Title: Pseudomonas aeruginosa ABC-type transporter, periplasmic component (PA14_22660)

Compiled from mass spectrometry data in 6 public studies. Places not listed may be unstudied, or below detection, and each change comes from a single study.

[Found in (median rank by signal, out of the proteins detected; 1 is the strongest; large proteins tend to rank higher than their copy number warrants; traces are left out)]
• cultured cells: #1000 of 2700 (5 studies, 770 to 1700)

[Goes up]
• Pseudomonas aeruginosa PA14 liquid cultures | 10 h vs 1 h of growth | 1.7× (n=4)

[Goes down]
• Pseudomonas aeruginosa UCBPP-PA14 cells in MOPS minimal medium | nutrient-replete growth vs 48 h nitrogen starvation | 2.4× (n=4)